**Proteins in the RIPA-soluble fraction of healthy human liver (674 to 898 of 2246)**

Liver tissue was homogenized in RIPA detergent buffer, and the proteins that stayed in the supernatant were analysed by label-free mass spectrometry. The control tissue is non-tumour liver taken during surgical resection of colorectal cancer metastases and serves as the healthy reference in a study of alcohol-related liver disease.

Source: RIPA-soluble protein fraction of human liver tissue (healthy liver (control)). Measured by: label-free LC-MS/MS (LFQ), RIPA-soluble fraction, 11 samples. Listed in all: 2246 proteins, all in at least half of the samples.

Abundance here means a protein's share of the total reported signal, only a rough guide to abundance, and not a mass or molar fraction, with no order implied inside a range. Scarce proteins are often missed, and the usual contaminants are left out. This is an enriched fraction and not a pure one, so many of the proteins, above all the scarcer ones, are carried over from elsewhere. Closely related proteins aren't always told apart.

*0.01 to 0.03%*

| gene name | accession | protein | annotated in |
| --- | --- | --- | --- |
| ABCD3 | P28288 | ATP-binding cassette sub-family D member 3 | peroxisome |
| ACAD11 | Q709F0 | Acyl-CoA dehydrogenase family member 11 | peroxisome and mitochondrion |
| ACOX1 | Q15067 | Peroxisomal acyl-coenzyme A oxidase 1 | peroxisome |
| ACSF2 | Q96CM8 | Medium-chain acyl-CoA ligase ACSF2, mitochondrial | mitochondrion |
| ACSM1 | Q08AH1 | Acyl-coenzyme A synthetase ACSM1, mitochondrial | mitochondrion |
| ACSS3 | Q9H6R3 | Acyl-CoA synthetase short-chain family member 3, mitochondrial | mitochondrion |
| ACTR3 | P61158 | Actin-related protein 3 | cytoplasm and cytoskeleton |
| ADI1 | Q9BV57 | Acireductone dioxygenase | cytoplasm and nucleus |
| AHCYL1/AHCYL2 | O43865 | S-adenosylhomocysteine hydrolase-like protein 1 | endoplasmic reticulum and cytoplasm |
| AHNAK | Q09666 | Neuroblast differentiation-associated protein AHNAK | nucleus |
| AK4 | P27144 | Adenylate kinase 4, mitochondrial | mitochondrion |
| ANXA7 | P20073 | Annexin A7 |  |
| APEX1 | P27695 | DNA repair nuclease/redox regulator APEX1 | nucleus and nucleolus |
| APOA2 | P02652 | Apolipoprotein A-II | secreted |
| APOB | P04114 | Apolipoprotein B-100 | cytoplasm and secreted |
| ARHGDIB | P52566 | Rho GDP-dissociation inhibitor 2 | cytoplasm and cytosol |
| ARL6IP1 | Q15041 | ADP-ribosylation factor-like protein 6-interacting protein 1 | endomembrane system and endoplasmic reticulum |
| ARPC1B | O15143 | Actin-related protein 2/3 complex subunit 1B | cytoplasm and cytoskeleton |
| ARPC4 | P59998 | Actin-related protein 2/3 complex subunit 4 | cytoplasm and cytoskeleton |
| ATP1B1 | P05026 | Sodium/potassium-transporting ATPase subunit beta-1 | cell membrane and apical cell membrane |
| ATP2A2 | P16615 | Sarcoplasmic/endoplasmic reticulum calcium ATPase 2 | endoplasmic reticulum and sarcoplasmic reticulum membrane |
| ATP2A3 | Q93084 | Sarcoplasmic/endoplasmic reticulum calcium ATPase 3 | nucleus and endoplasmic reticulum |
| ATP5IF1 | Q9UII2 | ATPase inhibitor, mitochondrial | mitochondrion |
| BDH2 | Q9BUT1 | Dehydrogenase/reductase SDR family member 6 | cytoplasm |
| C4BPA | P04003 | C4b-binding protein alpha chain | secreted |
| CALD1 | Q05682 | Caldesmon | cytoplasm and cytoskeleton |
| CAPZB | P47756 | F-actin-capping protein subunit beta | cytoplasm and cytoskeleton |
| CCT2 | P78371 | T-complex protein 1 subunit beta | cytoplasm |
| CCT4 | P50991 | T-complex protein 1 subunit delta | cytoplasm and melanosome |
| CCT5 | P48643 | T-complex protein 1 subunit epsilon | cytoplasm and cytoskeleton |
| CCT8 | P50990 | T-complex protein 1 subunit theta | cytoplasm and cytoskeleton |
| CFB | P00751 | Complement factor B | secreted and cell surface |
| CFH | P08603 | Complement factor H | secreted |
| CHCHD3 | Q9NX63 | MICOS complex subunit MIC19 | mitochondrion and cytoplasm |
| CHDH | Q8NE62 | Choline dehydrogenase, mitochondrial | mitochondrion |
| CKAP4 | Q07065 | Cytoskeleton-associated protein 4 | endoplasmic reticulum and cell membrane |
| CLTA | P09496 | Clathrin light chain A | cytoplasmic vesicle membrane and membrane |
| CLYBL | Q8N0X4 | Citramalyl-CoA lyase, mitochondrial | mitochondrion |
| COL14A1 | Q05707 | Collagen alpha-1(XIV) chain | secreted and extracellular space |
| COL6A1 | P12109 | Collagen alpha-1(VI) chain | secreted and extracellular space |
| COPB2 | P35606 | Coatomer subunit beta' | cytoplasm and cytosol |
| COX6C | P09669 | Cytochrome c oxidase subunit 6C | mitochondrion |
| CPNE3 | O75131 | Copine-3 | nucleus and cytoplasm |
| CPT1A | P50416 | Carnitine O-palmitoyltransferase 1, liver isoform | mitochondrion |
| CS | O75390 | Citrate synthase, mitochondrial | mitochondrion |
| CTSL | P07711 | Procathepsin L | lysosome and apical cell membrane |
| CYCS | P99999 | Cytochrome c | mitochondrion |
| CYP3A4 | P08684 | Cytochrome P450 3A4 | endoplasmic reticulum and microsome membrane |
| CYP3A7 | P24462 | Cytochrome P450 3A7 | endoplasmic reticulum and microsome membrane |
| CYP4F11 | Q9HBI6 | Cytochrome P450 4F11 | endoplasmic reticulum and microsome membrane |
| CYP4F12 | Q9HCS2 | Cytochrome P450 4F12 | endoplasmic reticulum and microsome membrane |
| CYP8B1 | Q9UNU6 | 7-alpha-hydroxycholest-4-en-3-one 12-alpha-hydroxylase | endoplasmic reticulum and microsome membrane |
| DAO | P14920 | D-amino-acid oxidase | peroxisome and cytoplasm |
| DBT | P11182 | Lipoamide acyltransferase component of branched-chain alpha-keto acid dehydrogenase complex, mitochondrial | mitochondrion |
| DDI2 | Q5TDH0 | Protein DDI1 homolog 2 | cytoplasm and cytosol |
| DDX39B/DDX39A | Q13838 | Spliceosome RNA helicase DDX39B | nucleus and cytoplasm |
| DHTKD1 | Q96HY7 | 2-oxoadipate dehydrogenase complex component E1 | mitochondrion |
| DIABLO | Q9NR28 | Diablo IAP-binding mitochondrial protein | mitochondrion and cytoplasm |
| DPP3 | Q9NY33 | Dipeptidyl peptidase 3 | cytoplasm and cytosol |
| DPYSL2 | Q16555 | Dihydropyrimidinase-related protein 2 | cytoplasm and cytosol |
| EBP | Q15125 | 3-beta-hydroxysteroid-Delta(8),Delta(7)-isomerase | endoplasmic reticulum and nucleus |
| ECHDC3 | Q96DC8 | Enoyl-CoA hydratase domain-containing protein 3, mitochondrial | mitochondrion |
| EEF1B2 | P24534 | Elongation factor 1-beta |  |
| EIF4A1 | P60842 | Eukaryotic initiation factor 4A-I | cytoplasm and perinuclear region |
| EIF4A2 | Q14240 | Eukaryotic initiation factor 4A-II |  |
| EIF6 | P56537 | Eukaryotic translation initiation factor 6 | cytoplasm and nucleus |
| ELANE | P08246 | Neutrophil elastase | cytoplasmic vesicle and phagosome |
| EML2 | O95834 | Echinoderm microtubule-associated protein-like 2 | cytoplasm and cytoskeleton |
| EML4 | Q9HC35 | Echinoderm microtubule-associated protein-like 4 | cytoplasm and cytoskeleton |
| ETHE1 | O95571 | Persulfide dioxygenase ETHE1, mitochondrial | cytoplasm and nucleus |
| F2 | P00734 | Prothrombin | secreted and extracellular space |
| FAHD1 | Q6P587 | Oxaloacetate tautomerase FAHD1, mitochondrial | mitochondrion and cytoplasm |
| FAHD2A/FAHD2B | Q96GK7 | Oxaloacetate tautomerase FAHD2A, mitochondrial | mitochondrion |
| FIS1 | Q9Y3D6 | Mitochondrial fission 1 protein | mitochondrion and peroxisome |
| FLNC | Q14315 | Filamin-C | cytoplasm and membrane |
| FN1 | P02751 | Fibronectin | secreted and extracellular space |
| GALE | Q14376 | UDP-glucose 4-epimerase |  |
| GALK1 | P51570 | Galactokinase |  |
| GALT | P07902 | Galactose-1-phosphate uridylyltransferase |  |
| GDA | Q9Y2T3 | Guanine deaminase |  |
| GDI1 | P31150 | Rab GDP dissociation inhibitor alpha | cytoplasm and Golgi |
| GFPT1 | Q06210 | Glutamine--fructose-6-phosphate aminotransferase [isomerizing] 1 |  |
| GLO1 | Q04760 | Lactoylglutathione lyase |  |
| GLRX | P35754 | Glutaredoxin-1 | cytoplasm |
| GNAI1 | P63096 | Guanine nucleotide-binding protein G(i) subunit alpha-1 | nucleus and cytoplasm |
| GNAI3 | P08754 | Guanine nucleotide-binding protein G(i) subunit alpha-3 | cytoplasm and cell membrane |
| GNG12 | Q9UBI6 | Guanine nucleotide-binding protein G(I)/G(S)/G(O) subunit gamma-12 | cell membrane |
| GSTP1 | P09211 | Glutathione S-transferase P | cytoplasm and mitochondrion |
| HACD3 | Q9P035 | Very-long-chain (3R)-3-hydroxyacyl-CoA dehydratase 3 | endoplasmic reticulum |
| HDGF | P51858 | Hepatoma-derived growth factor | nucleus and cytoplasm |
| HDHD3 | Q9BSH5 | Haloacid dehalogenase-like hydrolase domain-containing protein 3 |  |
| HDLBP | Q00341 | Vigilin | cytoplasm and nucleus |
| HLA-B | P01889 | HLA class I histocompatibility antigen, B alpha chain | cell membrane and endoplasmic reticulum |
| HLA-DRB1 | P01911 | HLA class II histocompatibility antigen, DRB1 beta chain | cell membrane and endoplasmic reticulum |
| HLA-H | P01893 | Putative HLA class I histocompatibility antigen, alpha chain H | cell membrane |
| HNRNPA1/HNRNPA1L2 | P09651 | Heterogeneous nuclear ribonucleoprotein A1 | nucleus and cytoplasm |
| HNRNPA3 | P51991 | Heterogeneous nuclear ribonucleoprotein A3 | nucleus |
| HNRNPC | P07910 | Heterogeneous nuclear ribonucleoproteins C1/C2 | nucleus |
| HNRNPL | P14866 | Heterogeneous nuclear ribonucleoprotein L | nucleus and nucleoplasm |
| HOGA1 | Q86XE5 | 4-hydroxy-2-oxoglutarate aldolase, mitochondrial | mitochondrion |
| HPGD | P15428 | 15-hydroxyprostaglandin dehydrogenase [NAD(+)] | cytoplasm |
| HSD17B11 | Q8NBQ5 | Estradiol 17-beta-dehydrogenase 11 | endoplasmic reticulum and lipid droplet |
| HSD17B2 | P37059 | 17-beta-hydroxysteroid dehydrogenase type 2 | endoplasmic reticulum |
| IGKV3-20 | P01619 | Immunoglobulin kappa variable 3-20 | secreted and cell membrane |
| IMMT | Q16891 | MICOS complex subunit MIC60 | mitochondrion |
| ISOC1 | Q96CN7 | Isochorismatase domain-containing protein 1 |  |
| ITGA1 | P56199 | Integrin alpha-1 | membrane |
| ITIH2 | P19823 | Inter-alpha-trypsin inhibitor heavy chain H2 | secreted |
| KIF5B | P33176 | Kinesin-1 heavy chain | cytoplasm and cytoskeleton |
| KNG1 | P01042 | Kininogen-1 | secreted and extracellular space |
| LCP1 | P13796 | Plastin-2 | cytoplasm and cytoskeleton |
| LDHD | Q86WU2 | Probable D-lactate dehydrogenase, mitochondrial | mitochondrion |
| LGALS3 | P17931 | Galectin-3 | cytoplasm and nucleus |
| LHPP | Q9H008 | Phospholysine phosphohistidine inorganic pyrophosphate phosphatase | cytoplasm and nucleus |
| LRRC59 | Q96AG4 | Leucine-rich repeat-containing protein 59 | microsome membrane and endoplasmic reticulum |
| LSS | P48449 | Lanosterol synthase | endoplasmic reticulum |
| LTA4H | P09960 | Leukotriene A-4 hydrolase | cytoplasm |
| LYZ | P61626 | Lysozyme C | secreted |
| MAT2A | P31153 | S-adenosylmethionine synthase isoform type-2 |  |
| MCCC2 | Q9HCC0 | Methylcrotonoyl-CoA carboxylase beta chain, mitochondrial | mitochondrion |
| MPC1 | Q9Y5U8 | Mitochondrial pyruvate carrier 1 | mitochondrion |
| MSRA | Q9UJ68 | Mitochondrial peptide methionine sulfoxide reductase | mitochondrion and cytoplasm |
| MT-ATP6 | P00846 | ATP synthase F(0) complex subunit a | mitochondrion |
| MYL12A/MYL12B | P19105 | Myosin regulatory light chain 12A |  |
| NANS | Q9NR45 | N-acetylneuraminate-9-phosphate synthase |  |
| NAPA | P54920 | Alpha-soluble NSF attachment protein | cell membrane |
| NDUFA13 | Q9P0J0 | NADH dehydrogenase [ubiquinone] 1 alpha subcomplex subunit 13 | mitochondrion and nucleus |
| NDUFAB1 | O14561 | Acyl carrier protein, mitochondrial | mitochondrion |
| NDUFB10 | O96000 | NADH dehydrogenase [ubiquinone] 1 beta subcomplex subunit 10 | mitochondrion |
| NDUFS6 | O75380 | NADH dehydrogenase [ubiquinone] iron-sulfur protein 6, mitochondrial | mitochondrion |
| NDUFV1 | P49821 | NADH dehydrogenase [ubiquinone] flavoprotein 1, mitochondrial | mitochondrion |
| NDUFV2 | P19404 | NADH dehydrogenase [ubiquinone] flavoprotein 2, mitochondrial | mitochondrion |
| NHERF1 | O14745 | Na(+)/H(+) exchange regulatory cofactor NHE-RF1 | cytoplasm and apical cell membrane |
| NONO | Q15233 | Non-POU domain-containing octamer-binding protein | nucleus and nucleolus |
| NPC2 | P61916 | NPC intracellular cholesterol transporter 2 | secreted and endoplasmic reticulum |
| OGDH | Q02218 | 2-oxoglutarate dehydrogenase complex component E1 | mitochondrion and nucleus |
| OGDHL | Q9ULD0 | 2-oxoglutarate dehydrogenase-like, mitochondrial | mitochondrion |
| PAH | P00439 | Phenylalanine-4-hydroxylase |  |
| PCCA | P05165 | Propionyl-CoA carboxylase alpha chain, mitochondrial | mitochondrion |
| PDIA5 | Q14554 | Protein disulfide-isomerase A5 | endoplasmic reticulum |
| PDLIM1 | O00151 | PDZ and LIM domain protein 1 | cytoplasm and cytoskeleton |
| PEPD | P12955 | Xaa-Pro dipeptidase |  |
| PFKL | P17858 | ATP-dependent 6-phosphofructokinase, liver type | cytoplasm |
| PGM2 | Q96G03 | Phosphopentomutase | cytoplasm and cytosol |
| PGRMC2 | O15173 | Membrane-associated progesterone receptor component 2 | membrane and nucleus |
| PHYH | O14832 | Phytanoyl-CoA dioxygenase, peroxisomal | peroxisome |
| PKM | P14618 | Pyruvate kinase PKM | cytoplasm and nucleus |
| PLEC | Q15149 | Plectin | cytoplasm and cytoskeleton |
| PLG | P00747 | Plasminogen | secreted |
| PPA1 | Q15181 | Inorganic pyrophosphatase | cytoplasm |
| PSMA2 | P25787 | Proteasome subunit alpha type-2 | cytoplasm and nucleus |
| PSMA4 | P25789 | Proteasome subunit alpha type-4 | cytoplasm and nucleus |
| PSMA7 | O14818 | Proteasome subunit alpha type-7 | cytoplasm and nucleus |
| PSMB4 | P28070 | Proteasome subunit beta type-4 | cytoplasm and nucleus |
| PSMB5 | P28074 | Proteasome subunit beta type-5 | cytoplasm and nucleus |
| PSMB7 | Q99436 | Proteasome subunit beta type-7 | cytoplasm and nucleus |
| PSMC3 | P17980 | 26S proteasome regulatory subunit 6A | cytoplasm and nucleus |
| PTGES3 | Q15185 | Prostaglandin E synthase 3 | cytoplasm |
| PXMP2 | Q9NR77 | Peroxisomal membrane protein 2 | peroxisome |
| RAB11B/RAB11A | Q15907 | Ras-related protein Rab-11B | recycling endosome membrane and cytoplasmic vesicle |
| RAB14 | P61106 | Ras-related protein Rab-14 | recycling endosome and early endosome membrane |
| RAB7A | P51149 | Ras-related protein Rab-7a | cytoplasmic vesicle and phagosome membrane |
| RAB8B | Q92930 | Ras-related protein Rab-8B | cell membrane and cytoplasmic vesicle |
| RAD23B | P54727 | UV excision repair protein RAD23 homolog B | nucleus and cytoplasm |
| RBP1 | P09455 | Retinol-binding protein 1 | cytoplasm and lipid droplet |
| RDH11 | Q8TC12 | Retinol dehydrogenase 11 | endoplasmic reticulum |
| REEP5 | Q00765 | Receptor expression-enhancing protein 5 | endoplasmic reticulum and sarcoplasmic reticulum membrane |
| RHOA | P61586 | Transforming protein RhoA | cell membrane and cytoplasm |
| RNH1 | P13489 | Ribonuclease inhibitor | cytoplasm and nucleus |
| RPL10 | P27635 | Large ribosomal subunit protein uL16 | cytoplasm |
| RPL18 | Q07020 | Large ribosomal subunit protein eL18 | cytoplasm and cytosol |
| RPL19 | P84098 | Large ribosomal subunit protein eL19 | cytoplasm |
| RPL26 | P61254 | Large ribosomal subunit protein uL24 | cytoplasm |
| RPL27 | P61353 | Large ribosomal subunit protein eL27 | cytoplasm and cytosol |
| RPL34 | P49207 | Large ribosomal subunit protein eL34 | cytoplasm and cytosol |
| RPL35A | P18077 | Large ribosomal subunit protein eL33 | cytoplasm |
| RPL37A | P61513 | Large ribosomal subunit protein eL43 | cytoplasm |
| RPL4 | P36578 | Large ribosomal subunit protein uL4 | cytoplasm |
| RPL9 | P32969 | Large ribosomal subunit protein uL6 | cytoplasm |
| RPLP0/RPLP0P6 | P05388 | Large ribosomal subunit protein uL10 | nucleus and cytoplasm |
| RPLP2 | P05387 | Large ribosomal subunit protein P2 |  |
| RPS12 | P25398 | Small ribosomal subunit protein eS12 | cytoplasm and nucleus |
| RPS13 | P62277 | Small ribosomal subunit protein uS15 | cytoplasm and nucleus |
| RPS15 | P62841 | Small ribosomal subunit protein uS19 | cytoplasm |
| RPS19 | P39019 | Small ribosomal subunit protein eS19 | cytoplasm and nucleus |
| RPS21 | P63220 | Small ribosomal subunit protein eS21 | cytoplasm and cytosol |
| RPS23 | P62266 | Small ribosomal subunit protein uS12 | cytoplasm and cytosol |
| RPS26/RPS26P11 | P62854 | Small ribosomal subunit protein eS26 | cytoplasm and cytosol |
| RPS28 | P62857 | Small ribosomal subunit protein eS28 | cytoplasm and cytosol |
| RPS4Y1 | P22090 | Small ribosomal subunit protein eS4, Y isoform 1 |  |
| RPS9 | P46781 | Small ribosomal subunit protein uS4 | cytoplasm and nucleus |
| S100A11 | P31949 | Protein S100-A11 | cytoplasm and nucleus |
| SCARB2 | Q14108 | Lysosome membrane protein 2 | lysosome |
| SEC13 | P55735 | Protein SEC13 homolog | cytoplasmic vesicle and copii-coated vesicle membrane |
| SEC61A1/SEC61A2 | P61619 | Protein transport protein Sec61 subunit alpha isoform 1 | endoplasmic reticulum |
| SEPTIN11 | Q9NVA2 | Septin-11 | cytoplasm and cytoskeleton |
| SERPINC1 | P01008 | Antithrombin-III | secreted and extracellular space |
| SET/SETSIP | Q01105 | Protein SET | cytoplasm and cytosol |
| SH3BGRL3 | Q9H299 | SH3 domain-binding glutamic acid-rich-like protein 3 | cytoplasm and cytosol |
| SLC25A15 | Q9Y619 | Mitochondrial ornithine transporter 1 | mitochondrion |
| SLIRP | Q9GZT3 | SRA stem-loop-interacting RNA-binding protein, mitochondrial | mitochondrion and nucleus |
| SNRPD1 | P62314 | Small nuclear ribonucleoprotein Sm D1 | cytoplasm and cytosol |
| SNRPD3 | P62318 | Small nuclear ribonucleoprotein Sm D3 | cytoplasm and cytosol |
| SPCS3 | P61009 | Signal peptidase complex subunit 3 | endoplasmic reticulum |
| SQOR | Q9Y6N5 | Sulfide:quinone oxidoreductase, mitochondrial | mitochondrion |
| SRPRB | Q9Y5M8 | Signal recognition particle receptor subunit beta | endoplasmic reticulum |
| SRRT | Q9BXP5 | Serrate RNA effector molecule homolog | nucleus and nucleoplasm |
| ST13/ST13P5/ST13P4 | P50502 | Hsc70-interacting protein | cytoplasm |
| STARD10 | Q9Y365 | START domain-containing protein 10 | cell projection and cilium |
| TJP1 | Q07157 | Tight junction protein 1 | cell membrane and cell junction |
| TMED7 | Q9Y3B3 | Transmembrane emp24 domain-containing protein 7 | endoplasmic reticulum and Golgi |
| TMEM109 | Q9BVC6 | Voltage-gated monoatomic cation channel TMEM109 | nucleus and endoplasmic reticulum |
| TPT1 | P13693 | Translationally-controlled tumor protein | cytoplasm |
| TTC38 | Q5R3I4 | Tetratricopeptide repeat protein 38 |  |
| TTR | P02766 | Transthyretin | secreted and cytoplasm |
| TUBB6 | Q9BUF5 | Tubulin beta-6 chain | cytoplasm and cytoskeleton |
| TUFM | P49411 | Elongation factor Tu, mitochondrial | mitochondrion |
| TXNDC17 | Q9BRA2 | Thioredoxin domain-containing protein 17 | cytoplasm |
| TYMP | P19971 | Thymidine phosphorylase |  |
| USO1 | O60763 | General vesicular transport factor p115 | cytoplasm and cytosol |
| VAPB | O95292 | Vesicle-associated membrane protein-associated protein B/C | endoplasmic reticulum |
| VAT1 | Q99536 | Synaptic vesicle membrane protein VAT-1 homolog | cytoplasm and mitochondrion |
| VAV2 | P52735 | Guanine nucleotide exchange factor VAV2 |  |
| VPS13C | Q709C8 | Intermembrane lipid transfer protein VPS13C | mitochondrion and lipid droplet |
| VTN | P04004 | Vitronectin | secreted and extracellular space |